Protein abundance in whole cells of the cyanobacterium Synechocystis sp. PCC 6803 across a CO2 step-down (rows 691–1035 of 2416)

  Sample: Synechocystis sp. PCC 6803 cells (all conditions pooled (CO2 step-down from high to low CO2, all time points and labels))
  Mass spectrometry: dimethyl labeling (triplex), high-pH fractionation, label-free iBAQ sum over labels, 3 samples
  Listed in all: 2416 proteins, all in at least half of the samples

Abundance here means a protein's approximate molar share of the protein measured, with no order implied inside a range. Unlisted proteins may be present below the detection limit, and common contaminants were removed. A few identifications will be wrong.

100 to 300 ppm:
  acsF1 (Magnesium-protoporphyrin IX monomethyl ester [oxidative] cyclase 1)
  adhA (Aldehyde reductase AdhA)
  argB (Acetylglutamate kinase)
  argH (Argininosuccinate lyase)
  argZ (Bifunctional arginine dihydrolase/ornithine cyclodeaminase ArgZ)
  aspS (Aspartate--tRNA(Asp/Asn) ligase)
  carB (Carbamoyl phosphate synthase large chain)
  clpB2 (Chaperone protein ClpB 2)
  cmpD (Bicarbonate transport ATP-binding protein CmpD)
  cphA (Cyanophycin synthetase)
  dapA (4-hydroxy-tetrahydrodipicolinate synthase)
  deoC (Deoxyribose-phosphate aldolase)
  dfa3 (Putative diflavin flavoprotein A 3)
  fbp (Fructose-1,6-bisphosphatase class 1)
  ffh (Signal recognition particle protein)
  fusB (Elongation factor G 2)
  gabD (Probable succinate-semialdehyde dehydrogenase [NADP(+)])
  glgP (Glycogen phosphorylase)
  gltB (Ferredoxin-dependent glutamate synthase 1)
  gltS (Ferredoxin-dependent glutamate synthase 2)
  gltX (Glutamate--tRNA ligase)
  glyQ (Glycine--tRNA ligase alpha subunit)
  glyS (Glycine--tRNA ligase beta subunit)
  gmhA (Phosphoheptose isomerase)
  gpsA (Glycerol-3-phosphate dehydrogenase [NAD(P)+])
  gshB (Glutathione synthetase)
  hemH (Ferrochelatase)
  hisD (Histidinol dehydrogenase)
  hisG (ATP phosphoribosyltransferase)
  leuS (Leucine--tRNA ligase)
  malQ (4-alpha-glucanotransferase)
  mrp (Iron-sulfur cluster carrier protein)
  mtnA (Methylthioribose-1-phosphate isomerase)
  prfA (Peptide chain release factor 1)
  proS (Proline--tRNA ligase)
  purF (Amidophosphoribosyltransferase)
  purL (Phosphoribosylformylglycinamidine synthase subunit PurL)
  pyrG (CTP synthase)
  rnhA (Ribonuclease HI)
  sir (Sulfite reductase [ferredoxin])
  sll0043 (positive phototaxis protein, homologous to chemotaxis protein CheA, two-component hybrid histidine kinase)
  sll0103 (Uncharacterized protein sll0103)
  sll0108 (Putative ammonium transporter sll0108)
  sll0109 (chorismate mutase)
  sll0166 (a fusion protein between uroporphyrinogen-III C-methyltransferase (CobA/CorA) and uroporphyrinogen-III synthase (HemD))
  sll0413 (Sll0413 protein)
  sll0518 (unknown protein)
  sll0558 (Ycf53-like protein)
  sll0656 (unknown protein)
  sll0764 (urea transport system ATP-binding protein)
  sll0830 (Elongation factor G-like protein)
  sll0886 (Sll0886 protein)
  sll0923 (unknown protein)
  sll0931 (Sll0931 protein)
  sll0997 (Probable thylakoid lumen protein sll0997)
  sll1053 (Sll1053 protein)
  sll1054 (Sll1054 protein)
  sll1181 (similar to hemolysin secretion protein)
  sll1224 (hydrogenase subunit of the bidirectional hydrogenase)
  sll1289 (Sll1289 protein)
  sll1294 (methyl-accepting chemotaxis protein)
  sll1381 (Sll1381 protein)
  sll1453 (nitrate/nitrite transport system ATP-binding protein)
  sll1456 (unknown protein)
  sll1561 (proline oxidase)
  sll1570 (unknown protein)
  sll1594 (ndhF3 operon transcriptional regulator, LysR family protein)
  sll1709 (3-ketoacyl-acyl carrier protein reductase)
  sll1866 (L-threonylcarbamoyladenylate synthase)
  sll1949 (unknown protein)
  sll1981 (acetolactate synthase)
  sll5080 (non-heme chloroperoxidase)
  slr0065 (Slr0065 protein)
  slr0079 (probable general secretion pathway protein E)
  slr0110 (Slr0110 protein)
  slr0111 (unknown protein)
  slr0168 (unknown protein)
  slr0201 (heterodisulfide reductase subunit B)
  slr0208 (peptidylprolyl isomerase)
  slr0287 (Slr0287 protein)
  slr0322 (two-component hybrid sensor and regulator)
  slr0326 (Slr0326 protein)
  slr0334 (unknown protein)
  slr0442 (unknown protein)
  slr0443 (Slr0443 protein)
  slr0516 (Uncharacterized protein slr0516)
  slr0537 (Uncharacterized sugar kinase slr0537)
  slr0598 (Slr0598 protein)
  slr0613 (Slr0613 protein)
  slr0659 (oligopeptidase A)
  slr0782 (L-amino acid dehydrogenase)
  slr0852 (Slr0852 protein)
  slr0891 (N-acetylmuramoyl-L-alanine amidase)
  slr0912 (unknown protein)
  slr1046 (putative TatA protein)
  slr1098 (Slr1098 protein)
  slr1110 (Slr1110 protein)
  slr1124 (phosphoglycerate mutase)
  slr1178 (Slr1178 protein)
  slr1194 (Slr1194 protein)
  slr1301 (Slr1301 protein)
  slr1331 (periplasmic processing protease)
  slr1362 (Slr1362 protein)
  slr1385 (unknown protein)
  slr1407 (unknown protein)
  slr1417 (Uncharacterized protein slr1417)
  slr1565 (Uncharacterized protein slr1565)
  slr1618 (unknown protein)
  slr1628 (Slr1628 protein)
  slr1668 (periplasmic protein, function unknown (target gene of sycrp1))
  slr1739 (photosystem II 13 kDa protein homolog)
  slr1772 (probable hydrolase, periplasmic protein)
  slr1851 (Uncharacterized protein slr1851)
  slr1907 (Slr1907 protein)
  slr1915 (Slr1915 protein)
  slr2088 (acetohydroxy acid synthase)
  slr2124 (3-oxoacyl-[acyl-carrier protein] reductase)
  sphX (Protein SphX)
  ssl0787 (unknown protein)
  ssl1533 (unknown protein)
  ssl1762 (hypothetical protein)
  ssl2009 (Thylakoid membrane protein ssl2009)
  ssl2245 (unknown protein)
  ssl2717 (Ssl2717 protein)
  ssl2814 (unknown protein)
  ssl3291 (Ssl3291 protein)
  ssl5065 (unknown protein)
  ssl5113 (unknown protein)
  ssr0102 (hypothetical protein YCF40)
  ssr0693 (unknown protein)
  ssr2049 (unknown protein)
  ssr3304 (Ssr3304 protein)
  thrS (Threonine--tRNA ligase)
  thyX (Flavin-dependent thymidylate synthase)
  trpB (Tryptophan synthase beta chain)
  txlA (Thiol:disulfide interchange protein TxlA homolog)
  valS (Valine--tRNA ligase)

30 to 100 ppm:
  accA (Acetyl-coenzyme A carboxylase carboxyl transferase subunit alpha)
  accD (Acetyl-coenzyme A carboxylase carboxyl transferase subunit beta)
  alaS (Alanine--tRNA ligase)
  argC (N-acetyl-gamma-glutamyl-phosphate reductase)
  aroA (3-phosphoshikimate 1-carboxyvinyltransferase)
  aroB (3-dehydroquinate synthase)
  aroE (Shikimate dehydrogenase (NADP(+)))
  arsC (Glutaredoxin arsenate reductase)
  btpA (Photosystem I biogenesis protein BtpA)
  carA (Carbamoyl phosphate synthase small chain)
  ccmP (Carboxysome shell protein CcmP)
  cmpB (Bicarbonate transport system permease protein CmpB)
  cmpC (Bicarbonate transport ATP-binding protein CmpC)
  cobQ (Cobyric acid synthase)
  def (Peptide deformylase)
  desD (sn-1 linoleoyl-lipid 6-desaturase)
  dnaJ1 (Chaperone protein DnaJ 1)
  dnaK3 (Chaperone protein dnaK3)
  dtd3 (D-aminoacyl-tRNA deacylase)
  dxr (1-deoxy-D-xylulose 5-phosphate reductoisomerase)
  dxs (1-deoxy-D-xylulose-5-phosphate synthase)
  fabH (Beta-ketoacyl-[acyl-carrier-protein] synthase III)
  fabZ (3-hydroxyacyl-[acyl-carrier-protein] dehydratase FabZ)
  folD (Bifunctional protein FolD)
  frmA (S-(hydroxymethyl)glutathione dehydrogenase)
  gcvT (Aminomethyltransferase)
  gdhA (NADP-specific glutamate dehydrogenase)
  glk (Glucokinase)
  glmU (Bifunctional protein GlmU)
  gmk (Guanylate kinase)
  gpmI (2,3-bisphosphoglycerate-independent phosphoglycerate mutase)
  guaA (GMP synthase [glutamine-hydrolyzing])
  gyrA (DNA gyrase subunit A)
  hemA (Glutamyl-tRNA reductase)
  hisB (Imidazoleglycerol-phosphate dehydratase)
  hisF (Imidazole glycerol phosphate synthase subunit HisF)
  hisH (Imidazole glycerol phosphate synthase subunit HisH)
  hisZ (ATP phosphoribosyltransferase regulatory subunit)
  hom (Homoserine dehydrogenase)
  infB (Translation initiation factor IF-2)
  kaiB2 (Circadian clock protein KaiB2)
  kaiC3 (Circadian clock protein KaiC3)
  leuA (2-isopropylmalate synthase)
  lpxA (Acyl-[acyl-carrier-protein]--UDP-N-acetylglucosamine O-acyltransferase)
  lpxB (Lipid-A-disaccharide synthase)
  mdh (Malate dehydrogenase)
  murD (UDP-N-acetylmuramoylalanine--D-glutamate ligase)
  murE (UDP-N-acetylmuramoyl-L-alanyl-D-glutamate--2,6-diaminopimelate ligase)
  murF (UDP-N-acetylmuramoyl-tripeptide--D-alanyl-D-alanine ligase)
  ndbB (Demethylphylloquinone reductase NdbB)
  ndhD1 (NAD(P)H-quinone oxidoreductase chain 4-1)
  nhaS3 (High-affinity Na(+)/H(+) antiporter NhaS3)
  pfkA1 (ATP-dependent 6-phosphofructokinase 1)
  phaA (Acetyl-CoA acetyltransferase)
  ppc (Phosphoenolpyruvate carboxylase)
  proA1 (Gamma-glutamyl phosphate reductase 1)
  proC (Pyrroline-5-carboxylate reductase)
  purD (Phosphoribosylamine--glycine ligase)
  purM (Phosphoribosylformylglycinamidine cyclo-ligase)
  purT (Formate-dependent phosphoribosylglycinamide formyltransferase)
  pyrF (Orotidine 5'-phosphate decarboxylase)
  queF (NADPH-dependent 7-cyano-7-deazaguanine reductase)
  rbcX (RuBisCO chaperone RbcX)
  rimP (Ribosome maturation factor RimP)
  rne (Ribonuclease E)
  rnj (Ribonuclease J)
  rsfS (Ribosomal silencing factor RsfS)
  ruvA (Holliday junction branch migration complex subunit RuvA)
  secD (Protein translocase subunit SecD)
  serS (Serine--tRNA ligase)
  sll0008 (unknown protein)
  sll0023 (Sll0023 protein)
  sll0038 (positive phototaxis protein, two-component response regulator PatA subfamily)
  sll0048 (unknown protein)
  sll0053 (biotin carboxylase)
  sll0069 (Sll0069 protein)
  sll0136 (aminopeptidase P)
  sll0157 (Sll0157 protein)
  sll0167 (unknown protein)
  sll0205 (Sll0205 protein)
  sll0209 (Long-chain acyl-[acyl-carrier-protein] reductase)
  sll0374 (urea transport system ATP-binding protein)
  sll0394 (unknown protein)
  sll0396 (two-component response regulator OmpR subfamily)
  sll0546 (Uncharacterized protein sll0546)
  sll0585 (Sll0585 protein)
  sll0602 (Sll0602 protein)
  sll0712 (cysteine synthase)
  sll0783 (unknown protein)
  sll0813 (cytochrome c oxidase subunit II)
  sll0944 (Uncharacterized protein sll0944)
  sll0995 (Sll0995 protein)
  sll1020 (probable glycosyltransferase)
  sll1027 (NADH-dependent glutamate synthase small subunit)
  sll1033 (probable protein phosphatase)
  sll1080 (ABC transport system substrate-binding protein)
  sll1180 (toxin secretion ABC transporter ATP-binding protein)
  sll1270 (periplasmic substrate-binding and integral membrane protein of the ABC-type Bgt permease for basic amino acids and glutamine BgtB)
  sll1271 (probable porin)
  sll1283 (similar to stage II sporulation protein D)
  sll1308 (probable oxidoreductase)
  sll1366 (putative SNF2 helicase)
  sll1382 (ferredoxin, petF-like protein)
  sll1515 (glutamine synthetase inactivating factor IF17)
  sll1530 (unknown protein)
  sll1532 (Sll1532 protein)
  sll1584 (ferredoxin like protein)
  sll1628 (Sll1628 protein)
  sll1656 (Sll1656 protein)
  sll1675 (Sll1675 protein)
  sll1688 (threonine synthase)
  sll1702 (Ycf51-like protein)
  sll1885 (unknown protein)
  sll1886 (Sll1886 protein)
  sll1937 (ferric uptake regulation protein)
  sll1940 (Sll1940 protein)
  sll5033 (Sll5033 protein)
  sll7044 (plasmid partition protein ParA homolog)
  slr0007 (probable sugar-phosphate nucleotidyltransferase)
  slr0162 (a part of pilC, pilin biogenesis protein, required for twitching motility)
  slr0163 (a part of pilC, pilin biogenesis protein, required for twitching motility)
  slr0226 (unknown protein)
  slr0243 (Slr0243 protein)
  slr0251 (ATP-binding protein of ABC transporter)
  slr0267 (Ribosome biogenesis GTPase A)
  slr0325 (Slr0325 protein)
  slr0369 (RND multidrug efflux transporter)
  slr0565 (Slr0565 protein)
  slr0605 (Slr0605 protein)
  slr0626 (probable glycosyltransferase)
  slr0635 (Slr0635 protein)
  slr0654 (unknown protein)
  slr0667 (unknown protein)
  slr0677 (Putative biopolymer transport protein ExbB-like 2)
  slr0719 (unknown protein)
  slr0809 (dTDP-glucose 4,6-dehydratase)
  slr0835 (MoxR protein homolog)
  slr0869 (Slr0869 protein)
  slr0876 (Slr0876 protein)
  slr0929 (chromosome partitioning protein, ParA family)
  slr0992 (Putative tRNA (cytidine(34)-2'-O)-methyltransferase)
  slr1103 (Slr1103 protein)
  slr1116 (Slr1116 protein)
  slr1173 (Slr1173 protein)
  slr1195 (Slr1195 protein)
  slr1196 (periplasmic protein, function unknown)
  slr1218 (Slr1218 protein)
  slr1232 (unknown protein)
  slr1233 (succinate dehydrogenase flavoprotein subunit)
  slr1236 (Slr1236 protein)
  slr1239 (pyridine nucleotide transhydrogenase alpha subunit)
  slr1258 (unknown protein)
  slr1259 (Slr1259 protein)
  slr1260 (Slr1260 protein)
  slr1302 (protein involved in constitutive low affinity CO2 uptake)
  slr1334 (phosphoglucomutase/phosphomannomutase)
  slr1416 (similar to MorR protein)
  slr1434 (pyridine nucleotide transhydrogenase beta subunit)
  slr1438 (Slr1438 protein)
  slr1444 (Slr1444 protein)
  slr1505 (unknown protein)
  slr1557 (Slr1557 protein)
  slr1562 (Probable glutaredoxin slr1562)
  slr1612 (Slr1612 protein)
  slr1617 (similar to UDP-glucose 4-epimerase)
  slr1661 (Slr1661 protein)
  slr1681 (unknown protein)
  slr1717 (Uncharacterized protein slr1717)
  slr1735 (ATP-binding subunit of the ABC-type Bgt permease for basic amino acids and glutamine)
  slr1768 (unknown protein)
  slr1818 (Slr1818 protein)
  slr1857 (isoamylase)
  slr1865 (unknown protein)
  slr1881 (ATP-binding subunit of the ABC-type Nat permease for neutral amino acids)
  slr1932 (unknown protein)
  slr1940 (periplasmic protein, function unknown)
  slr1951 (Slr1951 protein)
  slr1962 (probable extracellular solute-binding protein)
  slr1971 (Slr1971 protein)
  slr2004 (periplasmic protein, function unknown)
  slr2018 (unknown protein)
  slr2089 (squalene-hopene-cyclase)
  slr2123 (similar to D-3-phosphoglycerate dehydrogenase)
  slr2143 (L-cysteine/cystine lyase)
  slr5082 (Slr5082 protein)
  slr5119 (Slr5119 protein)
  slr6012 (unknown protein)
  slr6044 (Slr6044 protein)
  slr6100 (Slr6100 protein)
  slr7073 (Slr7073 protein)
  smpB (SsrA-binding protein)
  speB1 (N(1)-aminopropylagmatine ureohydrolase)
  ssl0259 (UPF0150 protein ssl0259)
  ssl0832 (Ssl0832 protein)
  ssl1328 (hypothetical protein)
  ssl1377 (hypothetical protein)
  ssl3451 (Ssl3451 protein)
  ssr0335 (unknown protein)
  ssr1114 (Ssr1114 protein)
  ssr2047 (Ssr2047 protein)
  ssr2061 (Probable glutaredoxin ssr2061)
  ssr2554 (Ssr2554 protein)
  ssr2781 (Ssr2781 protein)
  ssr3188 (Ssr3188 protein)
  ssr3402 (Uncharacterized protein ssr3402)
  trpD (Anthranilate phosphoribosyltransferase)
  trpS (Tryptophan--tRNA ligase)
  zam (Acetazolamide conferring resistance protein zam)